**Brain membrane fraction of aged male mice with human APOE3 (1 to 374 of 3368)**

One brain hemisphere from 18-month-old male mice carrying human APOE3 in place of mouse Apoe was perfused, homogenized and centrifuged, and the washed membrane pellet was analysed. APOE3 is the usual reference isoform in studies of how APOE variants shape Alzheimer's risk. The animals were labelled with heavy water to measure protein turnover.

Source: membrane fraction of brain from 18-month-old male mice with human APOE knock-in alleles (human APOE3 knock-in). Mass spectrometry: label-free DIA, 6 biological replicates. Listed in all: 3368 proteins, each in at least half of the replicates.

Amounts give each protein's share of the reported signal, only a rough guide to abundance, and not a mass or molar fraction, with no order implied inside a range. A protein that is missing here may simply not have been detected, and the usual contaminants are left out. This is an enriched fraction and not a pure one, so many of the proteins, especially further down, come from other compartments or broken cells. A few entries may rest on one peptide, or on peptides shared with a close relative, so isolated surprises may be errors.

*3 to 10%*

| Symbol | Annotated in |
| --- | --- |
| Mbp | myelin membrane and cytoplasm |

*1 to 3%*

| Gene | Annotated in |
| --- | --- |
| Actb | cytoplasm and cytoskeleton |
| Atp1a3 | cell membrane |
| Atp1b1 | cell membrane and apical cell membrane |
| Atp5f1a | mitochondrion and cell membrane |
| Atp5f1b | mitochondrion |
| H2bc7 | nucleus and chromosome |
| H4c1 | nucleus and chromosome |
| Plp1 | cell membrane and myelin membrane |
| Tubb4a | cytoplasm and cytoskeleton |

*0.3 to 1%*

| Symbol | Annotated in |
| --- | --- |
| Atp1a1 | cell membrane and basolateral cell membrane |
| Atp1a2 | membrane and cell membrane |
| Atp5mf | mitochondrion |
| Atp5po | mitochondrion |
| Camk2a | cytoplasm and synapse |
| Ckb | cytoplasm and cytosol |
| Cnp | membrane and melanosome |
| Gapdh | cytoplasm and cytosol |
| Gnao1 | cell membrane and membrane |
| H1-4 | nucleus and chromosome |
| H2ac25 | nucleus and chromosome |
| H2aj | nucleus and chromosome |
| H2bc14 | nucleus and chromosome |
| H3-5 | nucleus and chromosome |
| Hspa8 | cytoplasm and melanosome |
| Ina |  |
| Mdh2 | mitochondrion |
| Mog | membrane |
| Mtco2 | mitochondrion |
| Nefl | cell projection and axon |
| Nefm | cytoplasm and cytoskeleton |
| Rab3a | cytoplasm and cytosol |
| Slc1a3 | cell membrane |
| Slc25a3 | mitochondrion |
| Slc25a4 | mitochondrion and membrane |
| Slc25a5 | mitochondrion and membrane |
| Stxbp1 | cytoplasm and cytosol |
| Thy1 | cell membrane |
| Tuba1c | cytoplasm and cytoskeleton |
| Tuba4a | cytoplasm and cytoskeleton |
| Tuba8 | cytoplasm and cytoskeleton |
| Tubb2a | cytoplasm and cytoskeleton |
| Tubb3 | cytoplasm and cytoskeleton |
| Tubb5 | cytoplasm and cytoskeleton |
| Vdac1 | mitochondrion and cell membrane |
| Ywhag | cytoplasm and cytosol |

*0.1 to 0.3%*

| Gene | Annotated in |
| --- | --- |
| Abat | mitochondrion |
| Acly | cytoplasm and cytosol |
| Aco2 | mitochondrion |
| Acta2 | cytoplasm and cytoskeleton |
| Actg2 | cytoplasm and cytoskeleton |
| Aldoa | cytoplasm and myofibril |
| Ap2a1 | cell membrane and membrane |
| Ap2m1 | cell membrane and membrane |
| Arhgap5 | cytoplasm and cell membrane |
| Atp1b2 | cell membrane |
| Atp2b2 | cell membrane and apical cell membrane |
| Atp5f1c | mitochondrion |
| Atp5f1d | mitochondrion |
| Atp5mg | mitochondrion |
| Atp5mk | mitochondrion |
| Atp5pb | mitochondrion |
| Atp5pd | mitochondrion |
| Atp6v0a1 | cytoplasmic vesicle and clathrin-coated vesicle membrane |
| Atp6v0d1 | membrane and lysosome |
| Atp6v1a | cytoplasm and cytosol |
| Atp6v1b2 | apical cell membrane and melanosome |
| Atp6v1e1 | apical cell membrane and cytoplasmic vesicle |
| Basp1 | cell membrane and cell projection |
| Cadm3 | cell membrane and cell junction |
| Calm1 | cytoplasm and cytoskeleton |
| Camk2b | cytoplasm and cytoskeleton |
| Cd47 | cell membrane |
| Cisd2 | endoplasmic reticulum and mitochondrion |
| Ckmt1 | mitochondrion |
| Cltc | cytoplasmic vesicle membrane and membrane |
| Cntn1 | cell membrane |
| Cox4i1 | mitochondrion |
| Cox5a | mitochondrion |
| Cox5b | mitochondrion |
| Cox6b1 | mitochondrion |
| Cs | mitochondrion |
| Cyc1 | mitochondrion |
| Dlat | mitochondrion |
| Dld | mitochondrion and nucleus |
| Dlst | mitochondrion and nucleus |
| Dnm1 | cell membrane and membrane |
| Dpysl2 | cytoplasm and cytosol |
| Eef1a2 | endoplasmic reticulum |
| Gfap | cytoplasm |
| Glud1 | mitochondrion and endoplasmic reticulum |
| Glul | cytoplasm and cytosol |
| Gnai1 | nucleus and cytoplasm |
| Gnai2 | cytoplasm and cytoskeleton |
| Gnb1 |  |
| Got2 | mitochondrion and cell membrane |
| Gpm6a | cell membrane and cell projection |
| Gpm6b | membrane and cell membrane |
| H1-0 | nucleus and chromosome |
| Hbb-b1 |  |
| Hk1 | mitochondrion and cytoplasm |
| Hk2 | mitochondrion and cytoplasm |
| Hnrnpa2b1 | nucleus and nucleoplasm |
| Hpca | cytoplasm and cytosol |
| Hspa1l |  |
| Hspd1 | mitochondrion |
| Hspe1 | mitochondrion |
| Idh3a | mitochondrion |
| Immt | mitochondrion |
| Macroh2a1 | nucleus and chromosome |
| Mag | cell membrane and membrane raft |
| Map6 | cytoplasm and cytoskeleton |
| Mapt | cytoplasm and cytosol |
| Mdh1 | cytoplasm and cytosol |
| Napb | membrane |
| Ncam1 | cell membrane |
| Ndufa10 | mitochondrion |
| Ndufa13 | mitochondrion and nucleus |
| Ndufa4 | mitochondrion |
| Ndufa9 | mitochondrion |
| Ndufb10 | mitochondrion |
| Ndufs1 | mitochondrion |
| Ndufs3 | mitochondrion |
| Ndufv2 | mitochondrion |
| Nefh | cytoplasm and cytoskeleton |
| Nptn | cell membrane and postsynaptic density |
| Nsf | cytoplasm |
| Ntm | cell membrane |
| Omg | cell membrane |
| Pde2a | cytoplasm and mitochondrion |
| Pdha1 | mitochondrion |
| Pdhb | mitochondrion |
| Pkm | cytoplasm and nucleus |
| Ppia | cytoplasm and secreted |
| Prdx5 | mitochondrion and cytoplasm |
| Rab10 | cytoplasmic vesicle membrane and Golgi |
| Rac1 | cell membrane and melanosome |
| Rps27a | cytoplasm and nucleus |
| Rtn3 | endoplasmic reticulum and Golgi |
| Sdha | mitochondrion |
| Sdhb | mitochondrion |
| Septin7 | cytoplasm and chromosome |
| Sirt2 | nucleus and cytoplasm |
| Slc1a2 | cell membrane |
| Slc25a11 | mitochondrion |
| Slc25a12 | mitochondrion |
| Slc6a11 | cell membrane |
| Snap25 | cytoplasm and perinuclear region |
| Sod2 | mitochondrion |
| Sptan1 | cytoplasm and cytoskeleton |
| Sptbn1 | cytoplasm and cytoskeleton |
| Stx1b | membrane |
| Syn1 | synapse and Golgi |
| Syn2 | synapse |
| Syngr1 | cytoplasmic vesicle and secretory vesicle |
| Syngr3 | cytoplasmic vesicle and secretory vesicle |
| Syp | cytoplasmic vesicle and secretory vesicle |
| Syt1 | cytoplasmic vesicle and secretory vesicle membrane |
| Tubb4b | cytoplasm and cytoskeleton |
| Tubb6 | cytoplasm and cytoskeleton |
| Uqcrb | mitochondrion |
| Uqcrc1 | mitochondrion |
| Uqcrc2 | mitochondrion |
| Vdac2 | mitochondrion and membrane |
| Vdac3 | mitochondrion and membrane |
| Vim | cytoplasm and cytoskeleton |
| Vsnl1 |  |
| Ywhaz | cytoplasm and melanosome |

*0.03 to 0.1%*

| Symbol | Annotated in |
| --- | --- |
| Acat1 | mitochondrion |
| Acot7 | cytoplasm and cytosol |
| Acsl6 | mitochondrion and peroxisome |
| Actn1 | cytoplasm and cytoskeleton |
| Add1 | cytoplasm and cytoskeleton |
| Add2 | cytoplasm and cytoskeleton |
| Ahcyl1 | endoplasmic reticulum and cytoplasm |
| Aldh2 | mitochondrion |
| Aldh5a1 | mitochondrion |
| Aldoc |  |
| Amph | cytoplasmic vesicle and secretory vesicle |
| Ank1 | cytoplasm and cytoskeleton |
| Ank2 | cytoplasm and cytoskeleton |
| Anxa6 | cytoplasm and melanosome |
| Ap2a2 | cell membrane and membrane |
| Ap2b1 | cell membrane and membrane |
| Ap2s1 | cell membrane and membrane |
| Apmap | membrane |
| Apoo | mitochondrion and endoplasmic reticulum |
| Arhgdia | cytoplasm |
| Arpc4 | cytoplasm and cytoskeleton |
| Atp1b3 | apical cell membrane and basolateral cell membrane |
| Atp2a2 | endoplasmic reticulum and sarcoplasmic reticulum membrane |
| Atp2b1 | cell membrane and basolateral cell membrane |
| Atp2b4 | membrane and cell projection |
| Atp4a | apical cell membrane |
| Atp5f1e | mitochondrion |
| Atp5me | mitochondrion |
| Atp6v0c | cytoplasmic vesicle and clathrin-coated vesicle membrane |
| Atp6v1h | cytoplasmic vesicle and clathrin-coated vesicle membrane |
| Auh | mitochondrion |
| Bcan | secreted and extracellular space |
| Bcas1 | cytoplasm |
| Bdh1 | mitochondrion |
| Bin1 | nucleus and cytoplasm |
| Calr | endoplasmic reticulum and cytoplasm |
| Capza2 |  |
| Capzb | cytoplasm and cytoskeleton |
| Cdc42 | cell membrane and midbody |
| Cfl1 | nucleus and cytoplasm |
| Cisd1 | mitochondrion |
| Ckap5 | cytoplasm and cytoskeleton |
| Cox6c | mitochondrion |
| Ctnnd2 | nucleus and cell junction |
| Cyb5b | mitochondrion |
| Cycs | mitochondrion |
| Ddx5 | nucleus and nucleolus |
| Dnm3 | cytoplasm and cytoskeleton |
| Dpp6 | cell membrane |
| Dpysl3 | cytoplasm and cell projection |
| Dpysl4 | cytoplasm |
| Eef1a1 | cytoplasm and nucleus |
| Eef1d | nucleus |
| Eno1 | cytoplasm and cell membrane |
| Eno2 | cytoplasm and cell membrane |
| Epb41l3 | cytoplasm and cytoskeleton |
| Fh | mitochondrion and cytoplasm |
| Fus | nucleus |
| Gdi1 | cytoplasm and Golgi |
| Gja1 | cell membrane and cell junction |
| Gls | mitochondrion and cytoplasm |
| Gmpr |  |
| Gnaq | cell membrane and Golgi |
| Gnaz | membrane |
| Gnb2 | cytoplasm and perinuclear region |
| Got1 | cytoplasm |
| Gpd2 | mitochondrion |
| H1-2 | nucleus and chromosome |
| H1-3 | nucleus and chromosome |
| H1-5 | nucleus and chromosome |
| H2ac21 | nucleus and chromosome |
| H2az1 | nucleus and chromosome |
| H2bc26 | nucleus and chromosome |
| Hadha | mitochondrion |
| Hba |  |
| Hnrnpa1 | nucleus and cytoplasm |
| Hnrnpa3 | nucleus |
| Hnrnpd | nucleus and cytoplasm |
| Hnrnpk | cytoplasm and nucleus |
| Hnrnpu | nucleus and chromosome |
| Hp1bp3 | nucleus and chromosome |
| Hsp90aa1 | nucleus and cytoplasm |
| Hsp90ab1 | cytoplasm and melanosome |
| Hspa12a | cytoplasm and nucleus |
| Hspa9 | mitochondrion and nucleus |
| Idh3g | mitochondrion |
| Igsf8 | cell membrane |
| Kcna1 | cell membrane and cell projection |
| Ldhb | cytoplasm and mitochondrion |
| Letm1 | mitochondrion |
| Lgi1 | secreted and synapse |
| Lsamp | cell membrane |
| Mal2 | cell membrane and apical cell membrane |
| Map1a | cytoplasm and cytoskeleton |
| Map1b | cytoplasm and cytoskeleton |
| Map1lc3b | cytoplasmic vesicle and autophagosome membrane |
| Map2 | cytoplasm and cytoskeleton |
| Matr3 | nucleus |
| Mgst3 | mitochondrion |
| Mtch2 | mitochondrion |
| Mtnd5 | mitochondrion |
| Myo5a |  |
| Napg | membrane and Golgi |
| Ndufa11 | mitochondrion |
| Ndufa12 | mitochondrion |
| Ndufa2 | mitochondrion |
| Ndufa6 | mitochondrion |
| Ndufa7 | mitochondrion |
| Ndufa8 | mitochondrion |
| Ndufb11 | mitochondrion |
| Ndufb3 | mitochondrion |
| Ndufb4 | mitochondrion |
| Ndufb5 | mitochondrion |
| Ndufb6 | mitochondrion |
| Ndufb8 | mitochondrion |
| Ndufc2 | mitochondrion |
| Ndufs2 | mitochondrion |
| Ndufs4 | mitochondrion |
| Ndufs7 | mitochondrion |
| Ndufs8 | mitochondrion |
| Ndufv1 | mitochondrion |
| Necap1 | cytoplasmic vesicle and clathrin-coated vesicle membrane |
| Negr1 | cell membrane |
| Nfasc | cell membrane |
| Nipsnap1 | mitochondrion |
| Nipsnap2 | mitochondrion and cytoplasm |
| Nme1 | cytoplasm and nucleus |
| Ogdh | mitochondrion and nucleus |
| Palm | cell membrane and cell projection |
| Pcyox1 | lysosome |
| Pebp1 | cytoplasm |
| Pfn2 | cytoplasm and cytoskeleton |
| Pgam1 |  |
| Pgk1 | cytoplasm and cytosol |
| Pgrmc1 | microsome membrane and endoplasmic reticulum |
| Phb1 | mitochondrion and nucleus |
| Phb2 | mitochondrion and cytoplasm |
| Plec | cytoplasm and cytoskeleton |
| Pllp | membrane and cell membrane |
| Plpp3 | cell membrane and basolateral cell membrane |
| Ppp2r1a | cytoplasm and nucleus |
| Ppp3ca | cytoplasm and cell membrane |
| Prdx2 | cytoplasm |
| Prdx3 | mitochondrion and cytoplasm |
| Prkcg | cytoplasm and perinuclear region |
| Ptprz1 | cell membrane and secreted |
| Rab11b | recycling endosome membrane and cytoplasmic vesicle |
| Rab1a | Golgi and endoplasmic reticulum |
| Rab2a | endoplasmic reticulum and melanosome |
| Rab37 | cytoplasmic vesicle and cell projection |
| Rab5a | cell membrane and early endosome membrane |
| Rab5c | cell membrane and early endosome membrane |
| Rab7a | cytoplasmic vesicle and phagosome membrane |
| Rala | cell membrane and cleavage furrow |
| Rap1b | cell membrane and cytoplasm |
| Rtn1 | endoplasmic reticulum and Golgi |
| Rtn4 | endoplasmic reticulum and cell membrane |
| Samm50 | mitochondrion and cytoplasm |
| Septin11 | cytoplasm and cytoskeleton |
| Septin3 | cytoplasm and cytoskeleton |
| Septin4 | cytoplasm and cell projection |
| Septin5 | cytoplasm and cytoskeleton |
| Septin6 | cytoplasm and cytoskeleton |
| Septin8 | cytoplasm and cytoskeleton |
| Sfxn3 | mitochondrion |
| Sfxn5 | mitochondrion |
| Sh3gl2 | cytoplasm and membrane |
| Sirpa | membrane |
| Slc12a5 | cell membrane and cell projection |
| Slc17a7 | cytoplasmic vesicle and secretory vesicle |
| Slc25a22 | mitochondrion |
| Slc2a1 | cell membrane and photoreceptor inner segment |
| Slc3a2 | apical cell membrane and cell membrane |
| Slc44a1 | cell membrane and mitochondrion |
| Slc4a4 | basolateral cell membrane and cell membrane |
| Slc6a1 | cell membrane and presynapse |
| Slc8a2 | cell membrane and basolateral cell membrane |
| Slc9a1 | cell membrane and basolateral cell membrane |
| Snap91 | cell membrane and membrane |
| Sncb | cytoplasm |
| Sod1 | cytoplasm and nucleus |
| Srsf3 | nucleus and cytoplasm |
| Sucla2 | mitochondrion |
| Suclg1 | mitochondrion |
| Sv2a | presynapse and cytoplasmic vesicle |
| Sv2b | cytoplasmic vesicle and secretory vesicle |
| Syngap1 | membrane and synapse |
| Synpo | cytoplasm and cytoskeleton |
| Syt2 | cytoplasmic vesicle and secretory vesicle |
| Syt5 | cytoplasmic vesicle and secretory vesicle |
| Tagln3 |  |
| Tmem65 | cell membrane and mitochondrion |
| Tnr | secreted and extracellular space |
| Tomm70 | mitochondrion |
| Tpi1 | cytoplasm |
| Tppp | Golgi and cytoplasm |
| Trio | cytoplasm and cell projection |
| Tubal3 | cytoplasm and cytoskeleton |
| Tufm | mitochondrion |
| Uqcrfs1 | mitochondrion |
| Uqcrq | mitochondrion |
| Vamp2 | cytoplasmic vesicle and secretory vesicle |
| Vapa | endoplasmic reticulum and cell membrane |
| Vcan | secreted and extracellular space |
| Wdr1 | cytoplasm and cytoskeleton |
| Ywhae | nucleus and cytoplasm |

Myelin basic protein and proteolipid protein are among the most abundant proteins, together with Na+/K+-ATPase subunits, mitochondrial ATP synthase and respiratory-chain components, and glial glutamate transporters EAAT1 and EAAT2. Abundant histones, including histone H4 at the second-highest level, show that nuclei sediment with this crude membrane pellet.